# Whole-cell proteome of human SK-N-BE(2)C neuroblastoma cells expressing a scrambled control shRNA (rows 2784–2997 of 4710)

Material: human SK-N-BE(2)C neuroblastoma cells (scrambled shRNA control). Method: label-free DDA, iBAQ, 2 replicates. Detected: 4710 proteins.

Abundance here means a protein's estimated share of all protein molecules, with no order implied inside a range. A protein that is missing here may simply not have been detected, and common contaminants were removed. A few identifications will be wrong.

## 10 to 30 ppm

ABAT
ABHD14B
ACAD8
ACTR1B
ADD3
ARPP19
ASPSCR1
ATP2B1
BICD2
C11orf96
CASP3
CCDC85C
CDC73
CENPM
CGREF1
CMTR1
COMMD2
COQ3
CRYZL1
CTNNA2
CTPS2
DDX49
DERA
DHX29
DNAJC11
DNPEP
EDC3
ELMOD2
ELP3
ERLIN1
EXOC1
FAM114A2
FXR2
GLG1
GOLGA2
GTF2E1
HDDC2
HEXA
HINT3
HLTF
HTRA2
IKBKG
IRGQ
ISCA1
ITGA1
KDM3B
KLF16
KYAT1
L2HGDH
MBLAC2
MED22
MED4
MICAL1
MPZL1
MRPL10
MRPL40
MRPS12
MRPS26
MRPS28
MRPS6
MVB12A
NHEJ1
NOP53
PAIP1
PCID2
PHF14
PIP4K2A
PIP4P2/PIP4P1
PITRM1
POLA2
POLRMT
PRMT3
PROX1
PSMF1
RBM7
RHOG
SAMHD1
SC5D
SOAT1
SPTBN2
SYNJ2BP
SYNRG
TARBP2
TBC1D4
TEX10
THUMPD1
TIPIN
TK1
TLE4
TMEM119
TMOD2
TMX4
TNPO2
TRIP12
TTYH3
USP13
USP9X
VAMP7
YLPM1
ZC3H11A
ZCCHC3

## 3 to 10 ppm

AACS
ABHD11
ADGRG2
ARL8B
ARMT1
ASCC1
ATAD2
BABAM1
BCKDK
BCL7A
BLOC1S1
CAST
CCS
CEP43
CHAMP1
CHCHD5
CHMP6
CLPTM1
CLPTM1L
CNN2
CNOT3
COMTD1
CPSF1
CRIP1
DCTN6
DHODH
DHX37
ENDOG
FAR1
FIBP
FMR1
FUNDC2
GATA2
GBF1
GGA1
GLB1
GLMN
GPKOW
GPT2
HEBP2
HMGN5
ISG20L2
ISYNA1
KIDINS220
LRRC58
LSG1
LTV1
MAD1L1
MAPT
MED10
MED29
METTL3
MINPP1
MOV10
MRI1
NIT1
NKIRAS2
NSUN4
NSUN5
NT5E
NVL
PIGU
PPP1R10
PPP6R1
PTP4A2/PTP4A1
PUDP
RAB22A/RAB31
RAB2B
RABEPK
RAD23A
RBM27
RBM34
REXO4
RIOK1
RNASEH2A
RNF5
RPIA
RPL37
RPUSD2
RRBP1
RTF1
RTL8C/RTL8B
SHOC2
SKP2
SLC25A12
SLC27A4
SNAPC5
SNF8
SPATS2
SPNS1
STAU2
SURF2
TARS2
TAX1BP3
TBC1D13
TFB1M
TMEM192
TP53RK
TRAPPC1
TRIM33
TRUB1
TUBB4A
UBAC2
UBE2R2
UGP2
UNC45A
URB1
UTP6
XRN1
YPEL5
YY1
ZC3H18
ZCCHC8